# AKT2 (non-specific serine/threonine protein kinase) in Sus scrofa [ENSSSCP00000028838]

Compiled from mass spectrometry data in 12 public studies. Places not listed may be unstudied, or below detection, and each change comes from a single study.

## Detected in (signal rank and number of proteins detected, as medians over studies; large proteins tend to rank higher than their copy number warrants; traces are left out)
- longissimus dorsi muscle: rank 1300 of 5100 (1 study)
- left atrium: rank 2200 of 5200 (1 study)
- granulosa cells: rank 1900 of 3700 (2 studies, 1800 to 2000)
- peripheral blood mononuclear cells: rank 1700 of 2800 (1 study)
- right atrium: rank 2500 of 5200 (1 study)
- lung: rank 2700 of 6100 (1 study)
- liver: rank 2900 of 5600 (1 study)
- left ventricle: rank 2800 of 5000 (1 study)
- right ventricle: rank 2900 of 5000 (1 study)
- pituitary gland: rank 3300 of 6400 (1 study)
- pancreas: rank 3400 of 6500 (2 studies, 3100 to 3600)
- endometrium: rank 3200 of 5100 (1 study)
- pancreatic ductal organoids: rank 5000 of 8300 (1 study)